Title: Gallus gallus BUB1 N-terminal domain-containing protein (BUB1B)

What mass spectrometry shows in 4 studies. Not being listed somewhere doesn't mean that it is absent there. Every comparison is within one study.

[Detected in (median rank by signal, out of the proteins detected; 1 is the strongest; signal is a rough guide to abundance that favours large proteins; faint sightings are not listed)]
• DT40 cells [no. 2300 of 5100 (2 studies, 560 to 4100)]
• midbrain [no. 2900 of 5800 (1 study)]
• bursa of Fabricius (Gallus gallus with Reticuloendotheliosis virus) [no. 3300 of 5600 (1 study)]

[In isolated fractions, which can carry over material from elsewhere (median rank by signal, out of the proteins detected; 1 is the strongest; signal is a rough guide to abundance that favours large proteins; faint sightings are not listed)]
• DT40 cells, chromatin [no. 1300 of 5700 (1 study)]